Sus scrofa coactosin-like protein (XP_003361781.2)

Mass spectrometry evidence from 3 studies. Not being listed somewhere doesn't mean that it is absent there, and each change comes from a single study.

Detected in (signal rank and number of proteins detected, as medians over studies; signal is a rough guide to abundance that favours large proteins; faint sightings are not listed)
• muscle satellite cells; rank 230 of 2700 (1 study)
• skeletal muscle; rank 1200 of 2100 (1 study)

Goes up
• DMD exon 52 deletion vs wild type, younger than 1 week, in skeletal muscle of domestic pigs: quantified only in DMD <1 week (n=4)

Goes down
• differentiated vs proliferating, DMD, in satellite cells isolated from skeletal muscle of 3-day-old pigs and expanded in culture: 1.6× (n=4)